Oryctolagus cuniculus UGP2 UTP--glucose-1-phosphate uridylyltransferase

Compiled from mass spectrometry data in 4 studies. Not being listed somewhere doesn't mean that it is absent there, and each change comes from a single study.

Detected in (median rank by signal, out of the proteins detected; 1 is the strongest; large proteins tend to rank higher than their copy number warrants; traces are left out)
liver  #57 of 800 (2 studies, 49 to 65)
seminal plasma  #110 of 460 (1 study)

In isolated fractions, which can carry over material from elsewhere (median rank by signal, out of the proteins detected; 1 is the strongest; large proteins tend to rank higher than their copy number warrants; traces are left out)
brain, extracellular vesicles  #92 of 1600 (1 study)